# BMP 36:2

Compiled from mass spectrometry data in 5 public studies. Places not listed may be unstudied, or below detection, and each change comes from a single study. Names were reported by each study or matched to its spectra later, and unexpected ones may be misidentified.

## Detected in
  liver (Homo sapiens)	1 study
  BT-549 cells (Homo sapiens)	1 study
  U2OS cells (Homo sapiens)	1 study
  entorhinal cortex (Mus musculus)	1 study
  primary visual cortex (Mus musculus)	1 study
  cortical neurons (Mus musculus)	1 study
  heart (Mus musculus)	1 study

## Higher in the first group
  CHCHD10 S55L mutant vs wild type, both on control diet [heart of 75-day-old mice]: 4.3-fold (n=8)

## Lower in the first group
  ACSL1 siRNA vs non-targeting siRNA, both with vehicle [human BT-549 breast cancer cells]: 2-fold (n=3)
  high fat diet vs control diet, in CHCHD10 S55L heterozygous mice [heart of 75-day-old mice]: 1.9-fold (n=8)